## Polar metabolites of human SEM B-ALL leukemia cells (positive ion mode)

SEM is a human B-cell acute lymphoblastic leukemia cell line. Here the cells were the vehicle (DMSO) control in a study of a small-molecule inhibitor of IGF2BP3, an oncofetal RNA-binding protein that reads N6-methyladenosine marks on mRNA. For the last 24 hours the cells were grown on uniformly 13C-labelled glucose. They were then extracted in cold methanol, and polar metabolites were measured by targeted HILIC LC-MS in positive ion mode.

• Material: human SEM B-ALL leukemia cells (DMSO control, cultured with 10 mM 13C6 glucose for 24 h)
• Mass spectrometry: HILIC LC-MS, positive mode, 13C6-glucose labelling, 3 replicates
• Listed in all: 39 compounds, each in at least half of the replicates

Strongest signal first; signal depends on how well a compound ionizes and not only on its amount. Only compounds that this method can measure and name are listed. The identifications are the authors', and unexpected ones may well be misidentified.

• Leucine
• Isoleucine
• Phenylalanine
• Creatine
• Nicotinamide
• Valine
• Tyrosine
• Threonine
• Phosphocholine
• Methionine
• Proline
• Histidine
• Tryptophan
• Choline
• Lysine
• Glycine
• Carnitine
• Glutathione
• Creatinine
• GABA
• S-Adenosylmethionine
• Hydroxyproline
• Phosphocreatine
• Glutathione disulfide
• Cystathionine
• CDP-choline
• Cytidine
• NAD+
• Citrulline
• Hypoxanthine
• Cytosine
• Dimethylglycine
• Ornithine
• NADH
• N-Acetylglucosamine
• CoA
• NADP+
• NADPH
• Propionyl-CoA

Branched-chain and aromatic amino acids (leucine, isoleucine, phenylalanine, valine, tyrosine) lead the list, along with creatine and nicotinamide. Several of these are supplied by the culture medium. Peak areas depend strongly on how well each compound ionizes, so the order between different metabolites is only a rough guide to their relative amounts.